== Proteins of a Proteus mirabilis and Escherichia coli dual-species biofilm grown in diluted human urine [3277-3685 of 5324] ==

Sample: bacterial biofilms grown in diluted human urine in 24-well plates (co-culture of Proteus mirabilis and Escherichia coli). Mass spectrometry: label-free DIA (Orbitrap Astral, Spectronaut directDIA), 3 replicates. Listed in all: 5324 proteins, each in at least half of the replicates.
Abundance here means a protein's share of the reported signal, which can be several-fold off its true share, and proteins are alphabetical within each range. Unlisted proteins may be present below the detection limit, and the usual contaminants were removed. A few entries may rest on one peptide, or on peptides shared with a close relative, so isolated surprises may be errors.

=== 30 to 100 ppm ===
iscX – Protein IscX from Escherichia coli
murI – Glutamate racemase from Proteus mirabilis
WP_000043335.1 – ribosome maturation factor RimM
WP_000043612.1 – GDP-L-fucose synthase
WP_000044111.1 – Fe(3+)-hydroxamate ABC transporter permease FhuB
WP_000089731.1 – nucleoside diphosphate kinase regulator
WP_000093619.1 – N-ethylmaleimide reductase
WP_000189356.1 – anaerobilin reductase
WP_000228269.1 – mannitol operon repressor MtlR
WP_000534384.1 – lysine-specific permease
WP_000573324.1 – PTS glucitol/sorbitol transporter subunit IIC
WP_000642213.1 – peptidoglycan glycosyltransferase FtsI
WP_000705832.1 – 2-dehydropantoate 2-reductase
WP_000726974.1 – YMGG-like glycine zipper-containing protein
WP_000743193.1 – 16S rRNA (guanine(966)-N(2))-methyltransferase
WP_000804544.1 – glucitol operon DNA-binding transcriptional repressor SrlR
WP_000836769.1 – cold shock protein YdfK
WP_000917117.1 – ADP-ribose diphosphatase
WP_000928839.1 – threonine export protein RhtC
WP_000932347.1 – tRNA (uridine(34)/cytosine(34)/5-carboxymethylaminomethyluridine(34)-2'-O)-methyltransferase TrmL
WP_000966628.1 – TonB-dependent receptor
WP_001061917.1 – response regulator transcription factor RcsB
WP_001098636.1 – dipeptide/tripeptide permease DtpB
WP_001113348.1 – endonuclease/exonuclease/phosphatase family protein
WP_001253708.1 – two-component system sensor histidine kinase EnvZ
WP_001297933.1 – chorismate synthase
WP_001298230.1 – diguanylate cyclase DgcJ
WP_001298457.1 – trehalose-phosphatase
WP_001304407.1 – YcjX family protein
WP_002357571.1 – cation:proton antiporter
WP_002413574.1
WP_004243293.1 – DMT family transporter
WP_004243558.1 – chemotaxis protein CheW
WP_004244223.1 – DJ-1/PfpI family protein
WP_004244503.1 – YbfB/YjiJ family MFS transporter
WP_004244506.1 – outer membrane permeability protein SanA
WP_004244558.1 – ATP-dependent Clp protease adapter ClpS
WP_004246688.1 – MurR/RpiR family transcriptional regulator
WP_004246923.1 – DUF1481 domain-containing protein
WP_004247395.1 – esterase FrsA
WP_004248926.1 – MerR family transcriptional regulator
WP_004249537.1 – cation diffusion facilitator family transporter
WP_004250737.1 – XRE family transcriptional regulator
WP_011076665.1
WP_012367678.1
WP_012367726.1
WP_012367737.1
WP_012367912.1 – ribosome-associated ATPase/putative transporter RbbA
WP_012367947.1 – DNA replication terminus site-binding protein
WP_012368028.1 – nucleotidyltransferase domain-containing protein
WP_012368039.1
WP_012368289.1 – Fic family protein
WP_012368467.1 – class I SAM-dependent methyltransferase
WP_012368600.1 – 6-hydroxyaminopurine reductase
WP_012368626.1
WP_041707115.1

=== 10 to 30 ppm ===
arnA – Bifunctional polymyxin resistance protein ArnA from Escherichia coli
arnD – Probable 4-deoxy-4-formamido-L-arabinose-phosphoundecaprenol deformylase ArnD from Proteus mirabilis
c1575 – P21 prophage-derived major head protein from Escherichia coli
clsB – Cardiolipin synthase B from Escherichia coli
folM – Dihydromonapterin reductase from Escherichia coli
glpB – Anaerobic glycerol-3-phosphate dehydrogenase subunit B from Escherichia coli
hscB – Co-chaperone protein HscB from Proteus mirabilis
ispE – 4-diphosphocytidyl-2-C-methyl-D-erythritol kinase from Proteus mirabilis
ispE – 4-diphosphocytidyl-2-C-methyl-D-erythritol kinase from Escherichia coli
leuD – 3-isopropylmalate dehydratase small subunit from Proteus mirabilis
lipA – Lipoyl synthase from Proteus mirabilis
lplA – Lipoate-protein ligase A from Escherichia coli
lpxH – UDP-2,3-diacylglucosamine hydrolase from Proteus mirabilis
mdtF – Multidrug resistance protein MdtF from Escherichia coli
mdtK – Multidrug resistance protein MdtK from Proteus mirabilis
mobA – Molybdenum cofactor guanylyltransferase from Escherichia coli
msrA – Peptide methionine sulfoxide reductase MsrA from Escherichia coli
mutL – DNA mismatch repair protein MutL from Escherichia coli
phoQ – Sensor protein PhoQ from Escherichia coli
pmfA – Major fimbrial subunit from Proteus mirabilis
PMI0824 – UPF0352 protein PMI0824 from Proteus mirabilis
PMI1371 – UPF0283 membrane protein PMI1371 from Proteus mirabilis
priB – Replication restart protein PriB from Proteus mirabilis
purD – Phosphoribosylamine--glycine ligase from Escherichia coli
pxpA – 5-oxoprolinase subunit A from Escherichia coli
rbsD – D-ribose pyranase from Escherichia coli
rsmB – Ribosomal RNA small subunit methyltransferase B from Escherichia coli
tam – Trans-aconitate 2-methyltransferase from Escherichia coli
trmA – tRNA/tmRNA (uracil-C(5))-methyltransferase from Escherichia coli
ureB – Urease subunit beta from Proteus mirabilis
WP_000004655.1 – FKBP-type peptidyl-prolyl cis-trans isomerase
WP_000020737.1
WP_000020941.1 – glutamate/aspartate ABC transporter permease GltJ
WP_000022287.1 – DeoR/GlpR family DNA-binding transcription regulator
WP_000037984.1 – carbamate kinase
WP_000042801.1
WP_000044401.1 – glycine cleavage system transcriptional regulator GcvA
WP_000045736.1 – ADP compounds hydrolase NudE
WP_000046637.1 – protein translocase subunit SecF
WP_000049378.1 – 30S ribosomal protein S12 methylthiotransferase RimO
WP_000053086.1 – ABC transporter ATP-binding protein
WP_000057086.1
WP_000063608.1 – sodium-potassium/proton antiporter ChaA
WP_000067755.1 – replication-associated recombination protein RarA
WP_000073572.1 – glycerophosphodiester phosphodiesterase
WP_000084525.1
WP_000093813.1 – multifunctional transcriptional regulator/nicotinamide-nucleotide adenylyltransferase/ribosylnicotinamide kinase NadR
WP_000106474.1 – DUF2594 family protein YecF
WP_000109148.1 – TetR/AcrR family transcriptional regulator
WP_000113014.1 – molybdate ABC transporter substrate-binding protein
WP_000122015.1 – DNA polymerase III subunit gamma/tau
WP_000126698.1 – single-stranded DNA-binding protein
WP_000130621.1 – sulfurtransferase TusA
WP_000131782.1 – ATP phosphoribosyltransferase
WP_000133193.1 – electron transport complex subunit RsxA
WP_000146989.1 – cell division protein DedD
WP_000153137.1
WP_000172013.1 – beta-lactamase regulator AmpE
WP_000175940.1 – peptide chain release factor 3
WP_000177758.1
WP_000183674.1 – PTS IIA-like nitrogen regulatory protein PtsN
WP_000184272.1 – cysteine desulfurase sulfur acceptor subunit CsdE
WP_000190855.1 – SpoVR family protein
WP_000191701.1 – HTH-type transcriptional regulator RutR
WP_000194396.1
WP_000201041.1 – HTH-type transcriptional regulator GalR
WP_000206261.1 – L-seryl-tRNA(Sec) selenium transferase
WP_000209797.1 – carboxymuconolactone decarboxylase family protein
WP_000212436.1 – transcriptional regulator EbgR
WP_000212649.1 – monooxygenase
WP_000217950.1 – transcription modulator YdgT
WP_000222467.1 – colibactin hybrid non-ribosomal peptide synthetase/type I polyketide synthase ClbK
WP_000225284.1
WP_000254636.1 – biofilm peroxide resistance protein BsmA
WP_000255034.1 – galactose/methyl galactoside ABC transporter ATP-binding protein MglA
WP_000256426.1 – arabinose-proton symporter AraE
WP_000257182.1 – bis(5'-nucleosyl)-tetraphosphatase (symmetrical) ApaH
WP_000273204.1 – methyltransferase
WP_000275346.1 – xylulokinase
WP_000280473.1 – bifunctional GTP diphosphokinase/guanosine-3',5'-bis pyrophosphate 3'-pyrophosphohydrolase
WP_000331776.1 – pyruvate dehydrogenase complex transcriptional repressor PdhR
WP_000345406.1 – nicotinamide riboside transporter PnuC
WP_000347717.1 – DNA recombination protein RmuC
WP_000364803.1 – UDP-galactose--(galactosyl) LPS alpha1,2-galactosyltransferase
WP_000372364.1 – ethanolamine ammonia-lyase subunit beta
WP_000378442.1 – multidrug efflux transporter EmrAB transcriptional repressor EmrR
WP_000402206.1 – Na+/H+ antiporter
WP_000436900.1 – YcbJ family phosphotransferase
WP_000438245.1 – phospholipid ABC transporter ATP-binding protein MlaF
WP_000439210.1 – NAD(P)/FAD-dependent oxidoreductase
WP_000450121.1 – DNA-binding transcriptional repressor DeoR
WP_000459600.1 – Sec-independent protein translocase protein TatB
WP_000468182.1 – ribosomal protein S5-alanine N-acetyltransferase
WP_000468827.1 – sodium/glutamate symporter
WP_000476014.1 – tRNA 5-hydroxyuridine modification protein YegQ
WP_000493122.1 – nickel ABC transporter substrate-binding protein
WP_000497928.1 – iron uptake transporter permease EfeU
WP_000502870.1 – ParB N-terminal domain-containing protein
WP_000548347.1 – bifunctional threonine ammonia-lyase/L-serine ammonia-lyase TdcB
WP_000559761.1 – YfcL family protein
WP_000566505.1 – GSH-dependent disulfide bond oxidoreductase
WP_000568522.1 – Holliday junction branch migration DNA helicase RuvB
WP_000580323.1 – Holliday junction branch migration protein RuvA
WP_000582430.1 – selenocysteine-specific translation elongation factor
WP_000584114.1 – LPS export ABC transporter permease LptF
WP_000586497.1 – 1-(5-phosphoribosyl)-5-[(5-phosphoribosylamino)methylideneamino]imidazole-4-carboxamide isomerase
WP_000587910.1 – glycosyltransferase family 4 protein
WP_000588474.1 – cell division protein FtsA
WP_000611261.1 – molybdopterin synthase sulfur carrier subunit
WP_000611328.1 – UvrY/SirA/GacA family response regulator transcription factor
WP_000611911.1 – fumarate/nitrate reduction transcriptional regulator Fnr
WP_000626676.1 – UDP-N-acetylmuramoyl-tripeptide--D-alanyl-D-alanine ligase
WP_000633082.1 – lipopolysaccharide core heptose(II) kinase RfaY
WP_000635216.1 – YhcH/YjgK/YiaL family protein
WP_000637986.1 – 1,4-dihydroxy-2-naphthoyl-CoA hydrolase
WP_000644904.1 – DNA-binding transcriptional regulator CytR
WP_000646078.1 – transcriptional repressor LexA
WP_000656011.1 – acetyl-CoA C-acetyltransferase
WP_000671574.1 – inosine/guanosine kinase
WP_000683335.1 – hypoxanthine phosphoribosyltransferase
WP_000705927.1 – PTS sugar transporter subunit IIB
WP_000733694.1 – dihydroxyacetone kinase subunit DhaK
WP_000736376.1 – alpha2-macroglobulin
WP_000751634.1 – S-adenosyl-l-methionine hydroxide adenosyltransferase family protein
WP_000758422.1 – long-chain-fatty-acid--CoA ligase FadD
WP_000773282.1 – esterase
WP_000776104.1 – 23S rRNA (pseudouridine(1915)-N(3))-methyltransferase RlmH
WP_000776253.1 – HTH-type transcriptional regulator CysB
WP_000802217.1 – DUF1454 family protein
WP_000805862.1 – DNA-binding transcriptional repressor LacI
WP_000811913.1 – 1-deoxy-D-xylulose-5-phosphate reductoisomerase
WP_000813854.1 – 5'-deoxynucleotidase
WP_000817227.1 – 7-cyano-7-deazaguanine synthase QueC
WP_000818603.1 – nucleoid occlusion factor SlmA
WP_000830178.1 – TonB family protein
WP_000844800.1 – peroxide/acid resistance protein YodD
WP_000846704.1 – hypothetical protein
WP_000857226.1 – anaerobic glycerol-3-phosphate dehydrogenase subunit A
WP_000867157.1 – phosphate ABC transporter substrate-binding protein PstS
WP_000868187.1 – 50S ribosomal protein L36
WP_000873880.1 – deoxyribonuclease IV
WP_000876285.1 – lipopolysaccharide assembly protein LapA
WP_000891564.1 – lipid IV(A) 3-deoxy-D-manno-octulosonic acid transferase
WP_000899022.1 – bifunctional acyl-ACP--phospholipid O-acyltransferase/long-chain-fatty-acid--ACP ligase
WP_000902780.1 – inorganic phosphate transporter PitA
WP_000906282.1 – putative aminohydrolase SsnA
WP_000926019.1 – L,D-transpeptidase
WP_000940870.1 – ABC transporter ATP-binding protein
WP_000943452.1 – disulfide bond formation protein DsbB
WP_000946903.1 – exodeoxyribonuclease V subunit gamma
WP_000954225.1 – 23S rRNA (adenine(2030)-N(6))-methyltransferase
WP_000965712.1 – 1-acylglycerol-3-phosphate O-acyltransferase
WP_000968127.1 – iron/manganese ABC transporter permease subunit SitD
WP_000973126.1 – acyl-CoA dehydrogenase FadE
WP_000973666.1 – maltoporin LamB
WP_000978105.1 – polysaccharide export protein Wza
WP_000979874.1 – N-acetylneuraminate anomerase
WP_000986038.1 – holo-ACP synthase
WP_000997795.1 – pyridoxal phosphate homeostasis protein
WP_001021003.1 – lysine decarboxylase LdcC
WP_001046333.1 – reactive chlorine resistance oxidoreductase RclA
WP_001068343.1 – ribonuclease III
WP_001069461.1 – phosphogluconate dehydratase
WP_001070179.1 – tRNA (guanosine(18)-2'-O)-methyltransferase TrmH
WP_001086546.1 – bifunctional 23S rRNA (guanine(2069)-N(7))-methyltransferase RlmK/23S rRNA (guanine(2445)-N(2))-methyltransferase RlmL
WP_001096048.1 – UDP-N-acetylmuramate--L-alanine ligase
WP_001110578.1 – putative ABC transporter ATP-binding protein YbbA
WP_001117834.1 – RnfH family protein
WP_001121363.1 – exopolyphosphatase
WP_001145827.1 – 50S ribosomal protein L11 methyltransferase
WP_001146503.1 – D-xylose ABC transporter ATP-binding protein
WP_001147445.1 – molybdenum-dependent transcriptional regulator
WP_001151469.1 – macro domain-containing protein
WP_001160966.1 – CcdB family protein
WP_001188331.1 – 5-oxoprolinase subunit PxpB
WP_001191383.1 – isochorismate synthase MenF
WP_001196522.1 – cysteine desulfuration protein SufE
WP_001220976.1 – tRNA (adenosine(37)-N6)-threonylcarbamoyltransferase complex dimerization subunit type 1 TsaB
WP_001259835.1 – signal peptide peptidase SppA
WP_001262723.1 – uracil-DNA glycosylase
WP_001264377.1 – tRNA (adenosine(37)-N6)-threonylcarbamoyltransferase complex transferase subunit TsaD
WP_001264595.1 – lipopolysaccharide heptosyltransferase RfaC
WP_001267445.1 – FxsA family protein
WP_001270237.1 – 6-hydroxyaminopurine reductase
WP_001272558.1 – amidase activator ActS
WP_001272796.1 – glycerol-3-phosphate 1-O-acyltransferase PlsY
WP_001274021.1 – 30S ribosomal protein S20
WP_001276402.1 – AroM family protein
WP_001277142.1 – acyl-CoA thioesterase YigI
WP_001278906.1 – cob(I)yrinic acid a,c-diamide adenosyltransferase
WP_001280357.1 – tRNA (adenosine(37)-N6)-dimethylallyltransferase MiaA
WP_001282316.1 – pyridoxamine 5'-phosphate oxidase
WP_001288856.1 – chromosome partition protein MukF
WP_001295182.1 – 5'/3'-nucleotidase SurE
WP_001295499.1 – YebV family protein
WP_001295627.1 – zinc transporter ZupT
WP_001295681.1 – LPS export ABC transporter permease LptG
WP_001295857.1 – ribonuclease I
WP_001295971.1 – high frequency lysogenization protein HflD
WP_001296048.1 – heat shock protein HslJ
WP_001296330.1 – flap endonuclease Xni
WP_001298167.1 – DNA-binding transcriptional repressor YgbI
WP_001298314.1 – PTS N-acetylgalactosamine transporter subunit IID
WP_001298323.1 – DUF1090 family protein YqjC
WP_001298422.1 – sigma E protease regulator RseP
WP_001298426.1 – quinoprotein glucose dehydrogenase
WP_001298606.1 – dienelactone hydrolase family protein
WP_001304294.1
WP_001304434.1 – dihydroxyacetone kinase phosphoryl donor subunit DhaM
WP_001304663.1 – alpha,alpha-phosphotrehalase
WP_001304827.1 – acyl-CoA thioesterase II
WP_001304891.1 – 2-oxoglutaramate amidase
WP_001304937.1 – GntR family transcriptional regulator
WP_001305033.1 – TonB-dependent vitamin B12 receptor BtuB
WP_001305238.1 – two-component system response regulator GlrR
WP_001307333.1 – DnaA inactivator Hda
WP_001313775.1 – voltage-gated potassium channel protein
WP_001314258.1 – ECA polysaccharide chain length modulation protein
WP_001315223.1 – type I restriction-modification system subunit M
WP_001322949.1 – DUF417 family protein
WP_001327299.1 – cysteine desulfurase CsdA
WP_001327414.1 – nucleoside permease NupG
WP_001327775.1 – c-di-GMP phosphodiesterase PdeC
WP_001327806.1 – lipid-binding membrane homeostasis protein YebT
WP_001361088.1 – ribokinase
WP_001443142.1 – pyridoxal kinase PdxY
WP_001443179.1 – AsmA family protein
WP_002355647.1 – cold-shock protein
WP_002362244.1 – RidA family protein
WP_002384763.1 – AAA family ATPase
WP_004242584.1 – metal ABC transporter permease
WP_004242836.1 – 4Fe-4S binding protein
WP_004242881.1 – ABC transporter permease
WP_004243181.1 – heme ABC transporter ATP-binding protein
WP_004243262.1 – asparaginase
WP_004243297.1 – PfkB family carbohydrate kinase
WP_004243314.1 – sugar-binding transcriptional regulator
WP_004243435.1 – phosphoribosylglycinamide formyltransferase
WP_004243472.1 – CoA pyrophosphatase
WP_004243671.1 – 2-succinyl-6-hydroxy-2,4-cyclohexadiene-1-carboxylate synthase
WP_004243685.1 – NADH-quinone oxidoreductase subunit M
WP_004243736.1 – tRNA pseudouridine(38-40) synthase TruA
WP_004244106.1 – DciA family protein
WP_004244117.1 – cell division protein FtsW
WP_004244191.1 – sulfatase-like hydrolase/transferase
WP_004244207.1 – PTS system mannose/fructose/sorbose family transporter subunit IID
WP_004244397.1 – type II toxin-antitoxin system ParD family antitoxin
WP_004244577.1 – formate transporter FocA
WP_004244595.1 – envelope biogenesis factor ElyC
WP_004244596.1 – tRNA uridine 5-oxyacetic acid(34) methyltransferase CmoM
WP_004244639.1 – thioredoxin family protein
WP_004244771.1 – ribosome maturation factor RimM
WP_004244774.1 – inner membrane protein YpjD
WP_004244888.1 – trehalose operon repressor TreR
WP_004244950.1 – dipeptide/tripeptide permease DtpB
WP_004245001.1 – 2-amino-4-hydroxy-6-hydroxymethyldihydropteridine diphosphokinase
WP_004245015.1 – DNA-binding transcriptional regulator DsdC
WP_004245241.1 – DoxX family protein
WP_004245426.1 – nitrate reductase subunit beta
WP_004245453.1 – Rho-binding antiterminator
WP_004245459.1 – lipid-A-disaccharide synthase
WP_004245527.1 – thiamine ABC transporter ATP-binding protein ThiQ
WP_004245605.1 – TerC/Alx family metal homeostasis membrane protein
WP_004245613.1 – cysteine protease StiP family protein
WP_004245615.1 – hypothetical protein
WP_004245695.1 – 4Fe-4S dicluster domain-containing protein
WP_004245879.1 – fimbria/pilus periplasmic chaperone
WP_004246072.1 – class Ib ribonucleoside-diphosphate reductase assembly flavoprotein NrdI
WP_004246134.1 – Na+/H+ antiporter
WP_004246144.1 – MurR/RpiR family transcriptional regulator
WP_004246319.1 – phospholipase A
WP_004246510.1 – ribonuclease P protein component
WP_004246616.1 – LutB/LldF family L-lactate oxidation iron-sulfur protein
WP_004246679.1 – PTS transporter subunit EIIC
WP_004246711.1 – iron chelate uptake ABC transporter family permease subunit
WP_004246796.1 – DUF4810 domain-containing protein
WP_004246797.1 – DUF799 domain-containing protein
WP_004246808.1 – helix-turn-helix transcriptional regulator
WP_004246821.1 – guanylate kinase
WP_004246850.1 – inner membrane protein YhjD
WP_004246857.1 – molybdopterin-guanine dinucleotide biosynthesis protein MobB
WP_004246859.1 – molybdenum cofactor guanylyltransferase MobA
WP_004247352.1 – fimbria/pilus periplasmic chaperone
WP_004247689.1 – YccS family putative transporter
WP_004247907.1 – RNA chaperone/antiterminator CspA
WP_004248300.1 – amino acid permease
WP_004248417.1 – MarR family transcriptional regulator
WP_004248526.1 – HD domain-containing protein
WP_004248615.1 – tagatose-bisphosphate aldolase subunit KbaZ
WP_004248907.1 – Maf family protein
WP_004248917.1 – RNA polymerase factor sigma-54
WP_004249055.1 – LacI family DNA-binding transcriptional regulator
WP_004249062.1 – NCS2 family permease
WP_004249771.1 – helix-turn-helix domain-containing protein
WP_004249850.1 – flagellar biogenesis regulator UmoB
WP_004250361.1 – 1,6-anhydro-N-acetylmuramyl-L-alanine amidase AmpD
WP_004250775.1 – flagellar basal body P-ring protein FlgI
WP_004251015.1 – putrescine export ABC transporter permease SapB
WP_004251376.1 – ribosomal protein S5-alanine N-acetyltransferase
WP_004252213.1 – type II toxin-antitoxin system RelE/ParE family toxin
WP_011076488.1 – UDP-4-amino-4-deoxy-L-arabinose aminotransferase
WP_012367438.1
WP_012367454.1
WP_012367517.1
WP_012367522.1 – NAD/NADP-dependent octopine/nopaline dehydrogenase family protein
WP_012367610.1
WP_012367697.1 – arginine ABC transporter permease ArtM
WP_012367760.1 – thiamine pyrophosphate-dependent enzyme
WP_012367764.1
WP_012367829.1
WP_012367920.1 – cystathionine gamma-synthase family protein
WP_012367925.1 – TetR/AcrR family transcriptional regulator
WP_012367946.1 – LysR family transcriptional regulator
WP_012367953.1 – DUF2569 family protein
WP_012367963.1
WP_012368047.1
WP_012368142.1 – tRNA1(Val) (adenine(37)-N6)-methyltransferase
WP_012368150.1 – colicin E5-related ribonuclease
WP_012368176.1
WP_012368219.1 – 5-formyltetrahydrofolate cyclo-ligase
WP_012368227.1 – pyruvate dehydrogenase complex transcriptional repressor PdhR
WP_012368234.1 – cell division protein FtsQ
WP_012368249.1
WP_012368263.1
WP_012368267.1
WP_012368280.1 – type II CAAX endopeptidase family protein
WP_012368283.1 – anion permease
WP_012368288.1 – acetyltransferase
WP_012368291.1
WP_012368342.1
WP_012368484.1
WP_012368524.1 – DNA-3-methyladenine glycosylase I
WP_012368561.1
WP_012368601.1 – phosphoethanolamine transferase
WP_012368624.1
WP_012368645.1
WP_012368704.1 – hypothetical protein
WP_012368753.1 – hypothetical protein
WP_012368783.1 – PTS transporter subunit EIIC
WP_012368811.1
WP_012368833.1
WP_012368888.1 – DUF6685 family protein
WP_012368899.1 – MobP1 family relaxase
WP_024182233.1
WP_032140966.1 – putrescine aminotransferase
WP_036919636.1 – MFS transporter
WP_041707118.1
WP_050955858.1 – hypothetical protein
WP_168713146.1 – 6-carboxytetrahydropterin synthase QueD
yacG – DNA gyrase inhibitor YacG from Escherichia coli
yacG – DNA gyrase inhibitor YacG from Proteus mirabilis
yoeB – Toxin YoeB from Escherichia coli
yqgF – Putative pre-16S rRNA nuclease from Escherichia coli